**PPP1CC (Serine/threonine-protein phosphatase), Macaca mulatta**

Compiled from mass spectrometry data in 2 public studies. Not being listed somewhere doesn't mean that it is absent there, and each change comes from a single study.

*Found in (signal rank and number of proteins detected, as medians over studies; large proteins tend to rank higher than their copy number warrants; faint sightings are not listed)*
- seminal plasma	rank 830 of 1600 (1 study)
- duodenum	rank 1700 of 5900 (1 study)
- hypothalamus	rank 1800 of 6100 (1 study)
- spleen	rank 1800 of 6400 (1 study)
- frontal pole	rank 1800 of 6000 (1 study)
- uterus	rank 1900 of 4800 (1 study)
- thymus	rank 2500 of 6800 (1 study)
- pituitary gland	rank 2800 of 7200 (1 study)
- hippocampus	rank 2700 of 5800 (1 study)
- supramarginal gyrus	rank 2800 of 6200 (1 study)
- adrenal gland	rank 3200 of 7100 (1 study)
- stomach	rank 3800 of 6600 (1 study)
- cecum	rank 4000 of 6500 (1 study)
- superior temporal gyrus	rank 3900 of 6000 (1 study)
- kidney	rank 4000 of 5900 (1 study)